PP_2528 O-acetylhomoserine (Thiol)-lyase, Pseudomonas putida [Q88JW9]

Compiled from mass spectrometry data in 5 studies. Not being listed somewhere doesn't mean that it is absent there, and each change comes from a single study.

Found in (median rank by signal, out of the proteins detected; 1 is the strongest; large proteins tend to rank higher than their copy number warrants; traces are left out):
cultured cells — no. 670 of 2600 (5 studies, 330 to 1300)

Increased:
Pseudomonas putida KT2440 CRISPRi strains engineered for isoprenol production | CRISPRi PP_0368+PP_0751+PP_0812+PP_0815 vs control strain | 1.9x (n=3)
Pseudomonas putida KT2440 CRISPRi strains engineered for isoprenol production | CRISPRi PP_0368+PP_0812+PP_0813+PP_0815 vs control strain | 2.1x (n=3)
Pseudomonas putida KT2440 CRISPRi strains engineered for isoprenol production | CRISPRi PP_0368+PP_0812+PP_0815+PP_2136 vs control strain | 2x (n=3)
Pseudomonas putida KT2440 CRISPRi strains engineered for isoprenol production | CRISPRi PP_0813+PP_0814+PP_0815 vs control strain | 1.6x (n=3)
Pseudomonas putida KT2440 CRISPRi strains engineered for isoprenol production | CRISPRi PP_0814+PP_0815+PP_1506 vs control strain | 1.5x (n=3)
Pseudomonas putida KT2440 cells in early exponential growth | 30 mM NaF vs no NaF in PP_3125 deletion | 2.5x (n=3)
Pseudomonas putida KT2440 cells in early exponential growth | 0.2 mM NaF vs no NaF in crcB deletion | 2.7x (n=3)